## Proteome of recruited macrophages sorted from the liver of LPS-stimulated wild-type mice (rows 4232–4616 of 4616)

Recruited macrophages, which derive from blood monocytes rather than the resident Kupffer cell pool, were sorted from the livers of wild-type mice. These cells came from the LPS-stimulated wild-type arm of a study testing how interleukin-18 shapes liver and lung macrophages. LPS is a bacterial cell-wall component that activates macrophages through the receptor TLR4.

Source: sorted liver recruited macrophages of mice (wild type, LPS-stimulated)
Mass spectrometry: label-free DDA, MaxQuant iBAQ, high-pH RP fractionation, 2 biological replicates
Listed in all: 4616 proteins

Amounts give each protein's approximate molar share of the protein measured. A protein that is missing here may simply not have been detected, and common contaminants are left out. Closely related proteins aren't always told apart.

Med16, Mediator of RNA polymerase II transcription subunit 16 — 2.5 ppm
Rnf20, E3 ubiquitin-protein ligase BRE1A — 2.5 ppm
Ndst1, Bifunctional heparan sulfate N-deacetylase/N-sulfotransferase 1 — 2.5 ppm
Map3k3, Mitogen-activated protein kinase kinase kinase 3 — 2.5 ppm
Abcc6, ATP-binding cassette sub-family C member 6 — 2.5 ppm
Aldh8a1, 2-aminomuconic semialdehyde dehydrogenase — 2.5 ppm
Ep400, E1A-binding protein p400 — 2.5 ppm
Tfb1m, Dimethyladenosine transferase 1, mitochondrial — 2.5 ppm, found in 1 of 2
Pcnt, Pericentrin — 2.5 ppm
Rilp, Rab-interacting lysosomal protein — 2.5 ppm
Cul9, Cullin-9 — 2.4 ppm, found in 1 of 2
Prrc2c, Protein PRRC2C — 2.4 ppm
Dip2a, Disco-interacting protein 2 homolog A — 2.4 ppm
Npl, N-acetylneuraminate lyase — 2.4 ppm, found in 1 of 2
Sec14l1, SEC14-like protein 1 — 2.4 ppm
Emilin1, EMILIN-1 — 2.4 ppm
Suz12, Polycomb protein Suz12 — 2.4 ppm, found in 1 of 2
NP_082722.1, thyroid hormone receptor interactor 11 — 2.4 ppm
Trappc9, Trafficking protein particle complex subunit 9 — 2.4 ppm
Cdk5rap2, CDK5 regulatory subunit-associated protein 2 — 2.4 ppm, found in 1 of 2
Tpcn1, Two pore calcium channel protein 1 — 2.4 ppm
NP_001078824.1, AT rich interactive domain 1B (Swi1 like) — 2.4 ppm
Ccdc6, Coiled-coil domain-containing protein 6 — 2.4 ppm, found in 1 of 2
Papss1, Bifunctional 3'-phosphoadenosine 5'-phosphosulfate synthase 1 — 2.4 ppm
Tlr13, Toll-like receptor 13 — 2.4 ppm
NP_001155882.1, inhibitor of nuclear factor kappa-B kinase subunit alpha isoform 2 — 2.4 ppm
Kctd10, BTB/POZ domain-containing adapter for CUL3-mediated RhoA degradation protein 3 — 2.3 ppm, found in 1 of 2
Pdlim4, PDZ and LIM domain protein 4 — 2.3 ppm
Trim41, E3 ubiquitin-protein ligase TRIM41 — 2.3 ppm, found in 1 of 2
Prim2, DNA primase large subunit — 2.3 ppm
Usp47, Ubiquitin carboxyl-terminal hydrolase 47 — 2.3 ppm
Ints5, Integrator complex subunit 5 — 2.3 ppm
B4galt7, Beta-1,4-galactosyltransferase 7 — 2.3 ppm, found in 1 of 2
Grwd1, Glutamate-rich WD repeat-containing protein 1 — 2.3 ppm
Dnmt3a, DNA (cytosine-5)-methyltransferase 3A — 2.3 ppm, found in 1 of 2
Rcl1, RNA 3'-terminal phosphate cyclase-like protein — 2.3 ppm, found in 1 of 2
Ahcyl1/Ahcyl2, S-adenosylhomocysteine hydrolase-like protein 1 — 2.3 ppm, found in 1 of 2
Smc2, Structural maintenance of chromosomes protein 2 — 2.3 ppm
Dhx57, Putative ATP-dependent RNA helicase DHX57 — 2.3 ppm
Nol6, Nucleolar protein 6 — 2.3 ppm, found in 1 of 2
Ktn1, Kinectin — 2.3 ppm
Ccdc88a, Girdin — 2.3 ppm
Arhgef15, Rho guanine nucleotide exchange factor 15 — 2.3 ppm
Cbr3, Carbonyl reductase [NADPH] 3 — 2.3 ppm, found in 1 of 2
Rbm15, RNA-binding protein 15 — 2.3 ppm
Esrra/Esrrb, Steroid hormone receptor ERR1 — 2.3 ppm
NP_659084.3, BAP28 protein — 2.3 ppm
Tmc6, Transmembrane channel-like protein 6 — 2.3 ppm
Oas3, 2'-5'-oligoadenylate synthase 3 — 2.2 ppm
Ess2, Splicing factor ESS-2 homolog — 2.2 ppm
Padi4, Protein-arginine deiminase type-4 — 2.2 ppm
Mctp1, Multiple C2 and transmembrane domain-containing protein 1 — 2.2 ppm
Vars2, Valine--tRNA ligase, mitochondrial — 2.2 ppm
Jam2, Junctional adhesion molecule B — 2.2 ppm, found in 1 of 2
NP_084454.1, peregrin — 2.2 ppm, found in 1 of 2
Septin4, Septin-4 — 2.2 ppm, found in 1 of 2
Tnpo3, Transportin-3 — 2.2 ppm
Cgas, Cyclic GMP-AMP synthase — 2.2 ppm, found in 1 of 2
Paxbp1, PAX3- and PAX7-binding protein 1 — 2.2 ppm
Rtn1, Reticulon-1 — 2.2 ppm, found in 1 of 2
Oit3, Oncoprotein-induced transcript 3 protein — 2.2 ppm, found in 1 of 2
NP_001074685.1, PH-interacting protein — 2.2 ppm
Pkd2, Polycystin-2 — 2.2 ppm
Grap2, GRB2-related adaptor protein 2 — 2.2 ppm, found in 1 of 2
Pcm1, Pericentriolar material 1 protein — 2.2 ppm
Smc6, Structural maintenance of chromosomes protein 6 — 2.2 ppm
Zzef1, Zinc finger ZZ-type and EF-hand domain-containing protein 1 — 2.2 ppm
Adcy4, Adenylate cyclase type 4 — 2.2 ppm
Tle1/Tle4/Tle2, Transducin-like enhancer protein 1 — 2.2 ppm, found in 1 of 2
Cep43/Tagap1, Centrosomal protein 43 — 2.1 ppm, found in 1 of 2
NP_666343.1, zinc finger protein 124 — 2.1 ppm
Hps6, BLOC-2 complex member HPS6 — 2.1 ppm
Cmtr1, Cap-specific mRNA (nucleoside-2'-O-)-methyltransferase 1 — 2.1 ppm
Nop53, Ribosome biogenesis protein NOP53 — 2.1 ppm, found in 1 of 2
Abcc9, ATP-binding cassette sub-family C member 9 — 2.1 ppm
Myg1, MYG1 exonuclease — 2.1 ppm
Tax1bp1, Tax1-binding protein 1 homolog — 2.1 ppm
Cdk6, Cyclin-dependent kinase 6 — 2.1 ppm, found in 1 of 2
Gls2, Glutaminase liver isoform, mitochondrial — 2.1 ppm
Uba7, Ubiquitin-like modifier-activating enzyme 7 — 2.1 ppm
Tjp2, Tight junction protein 2 — 2.1 ppm
Rock1, Rho-associated protein kinase 1 — 2.1 ppm
Rab12, Ras-related protein Rab-12 — 2.1 ppm, found in 1 of 2
Aldh5a1, Succinate-semialdehyde dehydrogenase, mitochondrial — 2.1 ppm
Snip1, Smad nuclear-interacting protein 1 — 2.1 ppm, found in 1 of 2
Syne1, Nesprin-1 — 2.1 ppm
Irf5, Interferon regulatory factor 5 — 2.1 ppm, found in 1 of 2
Lrba, Lipopolysaccharide-responsive and beige-like anchor protein — 2.1 ppm, found in 1 of 2
Rnft1, E3 ubiquitin-protein ligase RNFT1 — 2.1 ppm, found in 1 of 2
Elp1, Elongator complex protein 1 — 2.1 ppm
Znf524, Zinc finger protein 524 — 2 ppm
Rreb1, Ras-responsive element-binding protein 1 — 2 ppm
Ddx41, Probable ATP-dependent RNA helicase DDX41 — 2 ppm
Rdh10, Retinol dehydrogenase 10 — 2 ppm, found in 1 of 2
Agfg2, Arf-GAP domain and FG repeat-containing protein 2 — 2 ppm, found in 1 of 2
Champ1, Chromosome alignment-maintaining phosphoprotein 1 — 2 ppm
Pold1, DNA polymerase delta catalytic subunit — 2 ppm
Oas2, 2'-5'-oligoadenylate synthase 2 — 2 ppm
Ahctf1, Protein ELYS — 2 ppm
Galnt10, Polypeptide N-acetylgalactosaminyltransferase 10 — 2 ppm
Zbtb20, Zinc finger and BTB domain-containing protein 20 — 2 ppm
Golga4, Golgin subfamily A member 4 — 2 ppm
Taf5, Transcription initiation factor TFIID subunit 5 — 2 ppm
NP_082280.2, titin isoform N2-B — 2 ppm
Als2, Alsin — 2 ppm, found in 1 of 2
Map4k4, Mitogen-activated protein kinase kinase kinase kinase 4 — 2 ppm
Pik3r6, Phosphoinositide 3-kinase regulatory subunit 6 — 2 ppm
Rfc1, Replication factor C subunit 1 — 2 ppm
Lipe, Hormone-sensitive lipase — 2 ppm
Cpeb3/Cpeb4, Cytoplasmic polyadenylation element-binding protein 3 — 2 ppm, found in 1 of 2
Syn1, Synapsin-1 — 2 ppm, found in 1 of 2
Nup85, Nuclear pore complex protein Nup85 — 1.9 ppm, found in 1 of 2
Gga1, ADP-ribosylation factor-binding protein GGA1 — 1.9 ppm, found in 1 of 2
Skic3, Superkiller complex protein 3 — 1.9 ppm
Aox2, Aldehyde oxidase 2 — 1.9 ppm, found in 1 of 2
NP_001038980.1, synaptojanin-1 isoform b — 1.9 ppm, found in 1 of 2
Cog7, Conserved oligomeric Golgi complex subunit 7 — 1.9 ppm, found in 1 of 2
NP_038718.2, angiopoietin-1 receptor precursor — 1.9 ppm, found in 1 of 2
Ppp4r1, Serine/threonine-protein phosphatase 4 regulatory subunit 1 — 1.9 ppm
Ctdp1, RNA polymerase II subunit A C-terminal domain phosphatase — 1.9 ppm
Fastkd2, FAST kinase domain-containing protein 2, mitochondrial — 1.9 ppm
Tgfbrap1, Transforming growth factor-beta receptor-associated protein 1 — 1.9 ppm
Ints6, Integrator complex subunit 6 — 1.9 ppm
Bank1, B-cell scaffold protein with ankyrin repeats — 1.9 ppm
Ddx50, ATP-dependent RNA helicase DDX50 — 1.9 ppm
Adam23, Disintegrin and metalloproteinase domain-containing protein 23 — 1.9 ppm, found in 1 of 2
Clec16a, Protein CLEC16A — 1.9 ppm
Cops7b, COP9 signalosome complex subunit 7b — 1.8 ppm
NP_032477.2, kinesin light chain 2 — 1.8 ppm
Mto1, 5-taurinomethyluridine-[tRNA] synthase subunit MTO1, mitochondrial — 1.8 ppm, found in 1 of 2
Abcf3, ATP-binding cassette sub-family F member 3 — 1.8 ppm, found in 1 of 2
Fam120c, Constitutive coactivator of PPAR-gamma-like protein 2 — 1.8 ppm
Csnk1g2, Casein kinase I isoform gamma-2 — 1.8 ppm, found in 1 of 2
Ercc3, General transcription and DNA repair factor IIH helicase/translocase subunit XPB — 1.8 ppm
NP_034747.2, kinesin-like protein KIF13A — 1.8 ppm
Trio, Triple functional domain protein — 1.8 ppm
Mib1, E3 ubiquitin-protein ligase MIB1 — 1.8 ppm
Ciao1, Probable cytosolic iron-sulfur protein assembly protein CIAO1 — 1.8 ppm, found in 1 of 2
NP_766329.1, uncharacterized protein LOC233103 — 1.8 ppm
Ankrd17, Ankyrin repeat domain-containing protein 17 — 1.8 ppm
Helz2, 3'-5' exoribonuclease HELZ2 — 1.8 ppm
Ogt, UDP-N-acetylglucosamine--peptide N-acetylglucosaminyltransferase 110 kDa subunit — 1.8 ppm
Wdr46, WD repeat-containing protein 46 — 1.8 ppm
Adcy3, Adenylate cyclase type 3 — 1.8 ppm
Tnks1bp1, 182 kDa tankyrase-1-binding protein — 1.8 ppm
Zeb2, Zinc finger E-box-binding homeobox 2 — 1.8 ppm
Manea, Glycoprotein endo-alpha-1,2-mannosidase — 1.8 ppm, found in 1 of 2
Pfas, Phosphoribosylformylglycinamidine synthase — 1.8 ppm, found in 1 of 2
NP_789820.2, nucleosome-remodeling factor subunit BPTF — 1.7 ppm
Armc6, Armadillo repeat-containing protein 6 — 1.7 ppm, found in 1 of 2
Anapc7, Anaphase-promoting complex subunit 7 — 1.7 ppm, found in 1 of 2
Mtmr2, Phosphatidylinositol-3,5-bisphosphate 3-phosphatase MTMR2 — 1.7 ppm
Sorbs1, Sorbin and SH3 domain-containing protein 1 — 1.7 ppm
Mphosph10, U3 small nucleolar ribonucleoprotein protein MPP10 — 1.7 ppm, found in 1 of 2
NP_766606.2, unconventional myosin-IXa — 1.7 ppm
Alas1, 5-aminolevulinate synthase, non-specific, mitochondrial — 1.7 ppm, found in 1 of 2
Ttc38, Tetratricopeptide repeat protein 38 — 1.7 ppm
Adam15, Disintegrin and metalloproteinase domain-containing protein 15 — 1.7 ppm, found in 1 of 2
NP_001093107.2, centrosomal protein of 170 kDa — 1.7 ppm
Steap3, Metalloreductase STEAP3 — 1.7 ppm, found in 1 of 2
Fah, Fumarylacetoacetase — 1.7 ppm, found in 1 of 2
NP_001034452.1, tuberin isoform 2 — 1.7 ppm, found in 1 of 2
Sntb1, Beta-1-syntrophin — 1.7 ppm
Fam114a2, Protein FAM114A2 — 1.7 ppm
Alox12, Polyunsaturated fatty acid lipoxygenase ALOX12 — 1.7 ppm
L2hgdh, L-2-hydroxyglutarate dehydrogenase, mitochondrial — 1.7 ppm
Ube2q1, Ubiquitin-conjugating enzyme E2 Q1 — 1.7 ppm, found in 1 of 2
Adck5, Uncharacterized aarF domain-containing protein kinase 5 — 1.6 ppm
Plekhg3, Pleckstrin homology domain-containing family G member 3 — 1.6 ppm
Srl, Sarcalumenin — 1.6 ppm, found in 1 of 2
NP_683717.1, polyadenylate-binding protein 4 isoform 2 — 1.6 ppm
Luzp1, Leucine zipper protein 1 — 1.6 ppm
Ino80, Chromatin-remodeling ATPase INO80 — 1.6 ppm
Inppl1, Phosphatidylinositol 3,4,5-trisphosphate 5-phosphatase 2 — 1.6 ppm
NP_001074446.1, round spermatid basic protein 1-like — 1.6 ppm, found in 1 of 2
Mtmr6, Phosphatidylinositol-3,5-bisphosphate 3-phosphatase MTMR6 — 1.6 ppm
Nhlrc2, NHL repeat-containing protein 2 — 1.6 ppm, found in 1 of 2
Cog1, Conserved oligomeric Golgi complex subunit 1 — 1.6 ppm, found in 1 of 2
Inpp4a, Inositol polyphosphate-4-phosphatase type I A — 1.6 ppm
Nedd4, E3 ubiquitin-protein ligase NEDD4 — 1.6 ppm, found in 1 of 2
Plxnd1, Plexin-D1 — 1.6 ppm
Arap3, Arf-GAP with Rho-GAP domain, ANK repeat and PH domain-containing protein 3 — 1.6 ppm
Ascc3, Activating signal cointegrator 1 complex subunit 3 — 1.6 ppm
NP_034251.2, eukaryotic translation initiation factor 2-alpha kinase 3 precursor — 1.6 ppm
Fgd2, FYVE, RhoGEF and PH domain-containing protein 2 — 1.6 ppm, found in 1 of 2
Tcof1, Treacle protein — 1.6 ppm
Brd1, Bromodomain-containing protein 1 — 1.6 ppm
Trmt1l, tRNA (guanine(27)-N(2))-dimethyltransferase — 1.5 ppm, found in 1 of 2
Tmlhe, Trimethyllysine dioxygenase, mitochondrial — 1.5 ppm
Bltp1, Bridge-like lipid transfer protein family member 1 — 1.5 ppm, found in 1 of 2
Cdk1, Cyclin-dependent kinase 1 — 1.5 ppm, found in 1 of 2
NP_001028366.1, general transcription factor 3C polypeptide 3 — 1.5 ppm, found in 1 of 2
NP_001157955.1, synaptojanin-1 isoform a — 1.5 ppm, found in 1 of 2
Rasa4, Ras GTPase-activating protein 4 — 1.5 ppm
Dock6, Dedicator of cytokinesis protein 6 — 1.5 ppm
Sbf1, Myotubularin-related protein 5 — 1.5 ppm
Nin, Ninein — 1.5 ppm
Triobp, TRIO and F-actin-binding protein — 1.5 ppm, found in 1 of 2
NP_001074767.1, latrophilin-2 precursor — 1.5 ppm
NP_001074508.1, dedicator of cytokinesis protein 9 isoform 1 — 1.5 ppm
Mprip, Myosin phosphatase Rho-interacting protein — 1.5 ppm
Med1, Mediator of RNA polymerase II transcription subunit 1 — 1.5 ppm
Cpd, Carboxypeptidase D — 1.5 ppm
Nup188, Nucleoporin NUP188 — 1.5 ppm
Wapl, Wings apart-like protein homolog — 1.5 ppm
Mettl13, eEF1A lysine and N-terminal methyltransferase — 1.5 ppm
Lama2, Laminin subunit alpha-2 — 1.4 ppm
Gtf2i, General transcription factor II-I — 1.4 ppm
Clasp1, CLIP-associating protein 1 — 1.4 ppm
Mre11, Double-strand break repair protein MRE11 — 1.4 ppm, found in 1 of 2
Tbck, TBC domain-containing protein kinase-like protein — 1.4 ppm
Gemin5, Gem-associated protein 5 — 1.4 ppm
Stk3, Serine/threonine-protein kinase 3 — 1.4 ppm
Ppp1r12a, Protein phosphatase 1 regulatory subunit 12A — 1.4 ppm
XP_982250.2, rootletin — 1.4 ppm
NP_001264112.1, predicted gene 1966 — 1.4 ppm
NP_796341.2, gemin 4 — 1.4 ppm
Plcb1, 1-phosphatidylinositol 4,5-bisphosphate phosphodiesterase beta-1 — 1.4 ppm
Nacc1/Nacc2, Nucleus accumbens-associated protein 1 — 1.4 ppm, found in 1 of 2
Usp24, Ubiquitin carboxyl-terminal hydrolase 24 — 1.4 ppm
Wdr59, GATOR2 complex protein WDR59 — 1.4 ppm
Abca7, ATP-binding cassette sub-family A member 7 — 1.4 ppm
Tlr4, Toll-like receptor 4 — 1.4 ppm
Pdlim7, PDZ and LIM domain protein 7 — 1.4 ppm, found in 1 of 2
Ago1, Protein argonaute-1 — 1.4 ppm
Bag3, BAG family molecular chaperone regulator 3 — 1.4 ppm, found in 1 of 2
Dnajc28, DnaJ homolog subfamily C member 28 — 1.4 ppm
NP_780367.2, small subunit processome component 20 homolog — 1.4 ppm
NP_001170870.1, ethanol induced 1 isoform 1 — 1.4 ppm, found in 1 of 2
Tarbp1, tRNA (guanosine(18)-2'-O)-methyltransferase TARBP1 — 1.4 ppm
NP_001074895.2, disco-interacting protein 2 homolog C — 1.4 ppm, found in 1 of 2
Shank3, SH3 and multiple ankyrin repeat domains protein 3 — 1.4 ppm
Med17, Mediator of RNA polymerase II transcription subunit 17 — 1.3 ppm
Pikfyve, 1-phosphatidylinositol 3-phosphate 5-kinase — 1.3 ppm
Elac2, Zinc phosphodiesterase ELAC protein 2 — 1.3 ppm
Cars1, Cysteine--tRNA ligase, cytoplasmic — 1.3 ppm
Anapc5, Anaphase-promoting complex subunit 5 — 1.3 ppm
Parp14, Protein mono-ADP-ribosyltransferase PARP14 — 1.3 ppm
Med12, Mediator of RNA polymerase II transcription subunit 12 — 1.3 ppm
Tmem63b, Mechanosensitive cation channel TMEM63B — 1.3 ppm
Larp1, La-related protein 1 — 1.3 ppm
Selenoo, Protein adenylyltransferase SelO, mitochondrial — 1.3 ppm, found in 1 of 2
NP_808312.3, RAS protein activator like 2 — 1.3 ppm
Ttc17, Tetratricopeptide repeat protein 17 — 1.3 ppm
Gtf3c5, General transcription factor 3C polypeptide 5 — 1.3 ppm
NP_001074795.1, glycogen debranching enzyme — 1.3 ppm
Pogz, Pogo transposable element with ZNF domain — 1.3 ppm
Baz2b, Bromodomain adjacent to zinc finger domain protein 2B — 1.2 ppm
Mink1/Tnik, Misshapen-like kinase 1 — 1.2 ppm
Q3UE31, Uncharacterized protein KIAA0930 homolog — 1.2 ppm, found in 1 of 2
NP_001003912.1, rho guanine nucleotide exchange factor 11 — 1.2 ppm
Znf668, Zinc finger protein 668 — 1.2 ppm
Tmem94, Transmembrane protein 94 — 1.2 ppm
Fchsd2, F-BAR and double SH3 domains protein 2 — 1.2 ppm
Tcp11l2, T-complex protein 11-like protein 2 — 1.2 ppm, found in 1 of 2
Ralgapa2, Ral GTPase-activating protein subunit alpha-2 — 1.2 ppm
Fhip2a, FHF complex subunit HOOK interacting protein 2A — 1.2 ppm
Tbc1d9, TBC1 domain family member 9 — 1.2 ppm
Gtf3c1, General transcription factor 3C polypeptide 1 — 1.2 ppm
Bmp2k, BMP-2-inducible protein kinase — 1.2 ppm, found in 1 of 2
Dmd, Dystrophin — 1.2 ppm
Unc45a, Protein unc-45 homolog A — 1.2 ppm
NP_032233.2, histocompatibility 2, T region locus 24 precursor — 1.2 ppm, found in 1 of 2
Noc3l, Nucleolar complex protein 3 homolog — 1.2 ppm
Exoc8, Exocyst complex component 8 — 1.1 ppm, found in 1 of 2
Ptcd1, Pentatricopeptide repeat-containing protein 1, mitochondrial — 1.1 ppm
Usp8, Ubiquitin carboxyl-terminal hydrolase 8 — 1.1 ppm, found in 1 of 2
Tnc, Tenascin — 1.1 ppm, found in 1 of 2
Zfp62, Zinc finger protein 62 — 1.1 ppm
C5, Complement C5 — 1.1 ppm
Stau1, Double-stranded RNA-binding protein Staufen homolog 1 — 1.1 ppm, found in 1 of 2
Clcn6, H(+)/Cl(-) exchange transporter 6 — 1.1 ppm
Tbc1d2b, TBC1 domain family member 2B — 1.1 ppm, found in 1 of 2
Prune2, Protein prune homolog 2 — 1.1 ppm
Skor1, SKI family transcriptional corepressor 1 — 1.1 ppm, found in 1 of 2
Phf14, PHD finger protein 14 — 1.1 ppm
NP_001074618.1, histone acetyltransferase KAT6A — 1.1 ppm
Nod1, Nucleotide-binding oligomerization domain-containing protein 1 — 1.1 ppm
Ifih1, Interferon-induced helicase C domain-containing protein 1 — 1.1 ppm
Cenpq, Centromere protein Q — 1.1 ppm, found in 1 of 2
Ube2o, (E3-independent) E2 ubiquitin-conjugating enzyme UBE2O — 1.1 ppm
Uaca, Uveal autoantigen with coiled-coil domains and ankyrin repeats — 1.1 ppm
Ephb4/Ephb3, Ephrin type-B receptor 4 — 1 ppm
Cacna2d1, Voltage-dependent calcium channel subunit alpha-2/delta-1 — 1 ppm, found in 1 of 2
Dsp, Desmoplakin — 1 ppm
Nisch, Nischarin — 1 ppm
Gpc6, Glypican-6 — 1 ppm
Phactr4/Phactr1, Phosphatase and actin regulator 4 — 1 ppm, found in 1 of 2
Tln2, Talin-2 — 0.99 ppm
Trim13, E3 ubiquitin-protein ligase TRIM13 — 0.99 ppm, found in 1 of 2
Ttf2, Transcription termination factor 2 — 0.99 ppm
Rchy1, RING finger and CHY zinc finger domain-containing protein 1 — 0.98 ppm, found in 1 of 2
Afg2a, ATPase family gene 2 protein homolog A — 0.96 ppm
Med23, Mediator of RNA polymerase II transcription subunit 23 — 0.96 ppm
Tex2, Testis-expressed protein 2 — 0.96 ppm
Ttc39b, Tetratricopeptide repeat protein 39B — 0.95 ppm, found in 1 of 2
Ankle2, Ankyrin repeat and LEM domain-containing protein 2 — 0.95 ppm
Thnsl1, Threonine synthase-like 1 — 0.94 ppm, found in 1 of 2
Obsl1, Obscurin-like protein 1 — 0.94 ppm, found in 1 of 2
Pik3cd, Phosphatidylinositol 4,5-bisphosphate 3-kinase catalytic subunit delta isoform — 0.94 ppm
NP_034846.2, DNA ligase 3 — 0.94 ppm, found in 1 of 2
Inpp1, Inositol polyphosphate 1-phosphatase — 0.93 ppm, found in 1 of 2
Sash1/Samsn1, SAM and SH3 domain-containing protein 1 — 0.93 ppm, found in 1 of 2
Rasal3, RAS protein activator like-3 — 0.92 ppm
Sbf2, Myotubularin-related protein 13 — 0.92 ppm
Ep300, Histone acetyltransferase p300 — 0.9 ppm
Cul4b, Cullin-4B — 0.9 ppm, found in 1 of 2
Peak1, Inactive tyrosine-protein kinase PEAK1 — 0.9 ppm
Clip2, CAP-Gly domain-containing linker protein 2 — 0.9 ppm, found in 1 of 2
Tacc2, Transforming acidic coiled-coil-containing protein 2 — 0.89 ppm, found in 1 of 2
Inpp5b, Type II inositol 1,4,5-trisphosphate 5-phosphatase — 0.88 ppm
Kdr, Vascular endothelial growth factor receptor 2 — 0.88 ppm
Mcm3ap, Germinal-center associated nuclear protein — 0.87 ppm
Bltp3b, Bridge-like lipid transfer protein family member 3B — 0.87 ppm
Urb1, Nucleolar pre-ribosomal-associated protein 1 — 0.87 ppm
NP_473419.2, bromodomain adjacent to zinc finger domain protein 2A — 0.87 ppm
NP_001074672.1, protein strawberry notch homolog 1 — 0.86 ppm, found in 1 of 2
Cdc42bpg, Serine/threonine-protein kinase MRCK gamma — 0.86 ppm, found in 1 of 2
Znf574, Zinc finger protein 574 — 0.84 ppm, found in 1 of 2
Arid2, AT-rich interactive domain-containing protein 2 — 0.84 ppm, found in 1 of 2
Ptprb, Receptor-type tyrosine-protein phosphatase beta — 0.83 ppm
Ddx3y, ATP-dependent RNA helicase DDX3Y — 0.83 ppm, found in 1 of 2
Sbno2, Protein strawberry notch homolog 2 — 0.82 ppm, found in 1 of 2
Tbc1d1, TBC1 domain family member 1 — 0.82 ppm
Ptprd/Ptprs/Ptprf, Receptor-type tyrosine-protein phosphatase delta — 0.82 ppm
Naip7/Naip6/Naip5, Baculoviral IAP repeat-containing protein 1g — 0.81 ppm, found in 1 of 2
Gdf2, Growth/differentiation factor 2 — 0.81 ppm, found in 1 of 2
NP_001025043.3, integrin alpha-D precursor — 0.8 ppm, found in 1 of 2
NP_001074861.1, midasin — 0.8 ppm
Eif2ak4, eIF-2-alpha kinase GCN2 — 0.8 ppm, found in 1 of 2
Reln, Reelin — 0.79 ppm
Dst, Dystonin — 0.78 ppm
Cebpz, CCAAT/enhancer-binding protein zeta — 0.77 ppm, found in 1 of 2
Rnf31, E3 ubiquitin-protein ligase RNF31 — 0.76 ppm, found in 1 of 2
Asap1/Asap2, Arf-GAP with SH3 domain, ANK repeat and PH domain-containing protein 1 — 0.76 ppm, found in 1 of 2
NP_001157954.1, signal-induced proliferation-associated protein 1 — 0.73 ppm, found in 1 of 2
Mad1l1, Mitotic spindle assembly checkpoint protein MAD1 — 0.73 ppm, found in 1 of 2
NP_899099.2, neurobeachin-like protein 2 — 0.72 ppm
NP_001074652.1, protein virilizer homolog — 0.72 ppm
Dnm3, Dynamin-3 — 0.69 ppm
Cnksr3, Connector enhancer of kinase suppressor of ras 3 — 0.69 ppm, found in 1 of 2
Ubr2, E3 ubiquitin-protein ligase UBR2 — 0.68 ppm
Msh6, DNA mismatch repair protein Msh6 — 0.68 ppm
Maco1, Macoilin — 0.66 ppm, found in 1 of 2
Anapc1, Anaphase-promoting complex subunit 1 — 0.63 ppm
Rabep1, Rab GTPase-binding effector protein 1 — 0.63 ppm, found in 1 of 2
NP_001156389.1, DENN/MADD domain containing 4A — 0.62 ppm
Oga, Protein O-GlcNAcase — 0.62 ppm
NP_001074835.1, vacuolar protein sorting-associated protein 8 homolog — 0.61 ppm
NP_780584.2, ankyrin repeat and KH domain-containing protein 1 — 0.61 ppm, found in 1 of 2
Exoc6b, Exocyst complex component 6B — 0.6 ppm, found in 1 of 2
Cyth1, Cytohesin-1 — 0.59 ppm, found in 1 of 2
Abcb1a/Abcb1b, ATP-dependent translocase ABCB1 — 0.58 ppm, found in 1 of 2
Nlrp3, NACHT, LRR and PYD domains-containing protein 3 — 0.57 ppm, found in 1 of 2
Nsun5, 28S rRNA (cytosine-C(5))-methyltransferase — 0.56 ppm, found in 1 of 2
Gtf3c4, General transcription factor 3C polypeptide 4 — 0.56 ppm, found in 1 of 2
Pik3cg, Phosphatidylinositol 4,5-bisphosphate 3-kinase catalytic subunit gamma isoform — 0.55 ppm, found in 1 of 2
Cracd, Capping protein-inhibiting regulator of actin dynamics — 0.52 ppm, found in 1 of 2
Slc12a2, Solute carrier family 12 member 2 — 0.51 ppm, found in 1 of 2
Noa1, Nitric oxide-associated protein 1 — 0.49 ppm, found in 1 of 2
Unc13d, Protein unc-13 homolog D — 0.47 ppm, found in 1 of 2
Mov10, Putative helicase MOV-10 — 0.46 ppm, found in 1 of 2
Trpm7, Transient receptor potential cation channel subfamily M member 7 — 0.46 ppm, found in 1 of 2
NP_001025047.1, unhealthy ribosome biogenesis protein 2 homolog — 0.45 ppm, found in 1 of 2
NP_848140.3, YLP motif-containing protein 1 — 0.42 ppm, found in 1 of 2
Arhgef40, Rho guanine nucleotide exchange factor 40 — 0.39 ppm, found in 1 of 2
Lrrk2, Leucine-rich repeat serine/threonine-protein kinase 2 — 0.39 ppm
Wdr3, WD repeat-containing protein 3 — 0.37 ppm, found in 1 of 2
Vwf, von Willebrand factor — 0.37 ppm
Jak3, Tyrosine-protein kinase JAK3 — 0.37 ppm, found in 1 of 2
Pxdn, Peroxidasin homolog — 0.36 ppm, found in 1 of 2
Myo10, Unconventional myosin-X — 0.35 ppm, found in 1 of 2
Vps13a, Intermembrane lipid transfer protein VPS13A — 0.34 ppm, found in 1 of 2
Tmem131, Transmembrane protein 131 — 0.32 ppm, found in 1 of 2
NP_031405.2, ATP-binding cassette sub-family A member 2 — 0.32 ppm, found in 1 of 2
Akap9, A-kinase anchor protein 9 — 0.27 ppm
Lyst, Lysosomal-trafficking regulator — 0.26 ppm
Zswim8, Zinc finger SWIM domain-containing protein 8 — 0.22 ppm, found in 1 of 2
NP_035438.3, nuclear receptor corepressor 1 isoform 2 — 0.22 ppm
Atm, Serine-protein kinase ATM — 0.2 ppm, found in 1 of 2
Heatr5a, HEAT repeat-containing protein 5A — 0.2 ppm, found in 1 of 2
Prkdc, DNA-dependent protein kinase catalytic subunit — 0.19 ppm
Afdn, Afadin — 0.17 ppm, found in 1 of 2
Mki67, Proliferation marker protein Ki-67 — 0.13 ppm, found in 1 of 2
Bltp2, Bridge-like lipid transfer protein family member 2 — 0.12 ppm, found in 1 of 2